**DLX5 (Homeobox protein DLX-5), Homo sapiens**

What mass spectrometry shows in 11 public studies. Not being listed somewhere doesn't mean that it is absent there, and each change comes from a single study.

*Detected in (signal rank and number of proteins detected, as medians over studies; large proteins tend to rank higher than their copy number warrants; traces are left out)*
  A2780 cells: rank 2300 of 6100 (2 studies, 2300 to 2400)
  HEK293 cells: rank 4800 of 8700 (1 study)
  cancer cell lines: rank 4600 of 7300 (1 study)
  T-REx-293 cells: rank 5300 of 8900 (1 study)
  Flp-In T-REx 293 cells: rank 5300 of 8300 (1 study)
  KCNR cells: rank 6100 of 8700 (1 study)

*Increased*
  IFNγ vs untreated, in TAP2 knockout cells — human HAP1 TAP2 knockout cells — 2-fold (n=3)
  large cell neuroendocrine carcinoma vs adenocarcinoma — early-stage non-small cell lung cancer tumours — 2.2-fold (n=10)
  ALKAL2 with lorlatinib vs ALKAL2 alone, 24 h — human NB1 neuroblastoma cells — 1.7-fold (n=2)
  hypoxia vs normoxia, both at pH 7.4 — human SW1222 colorectal cancer cells — 2.2-fold (n=3)

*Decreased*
  acidic pH 6.4 vs pH 7.4, both in hypoxia — human SW1222 colorectal cancer cells — 2.3-fold (n=3)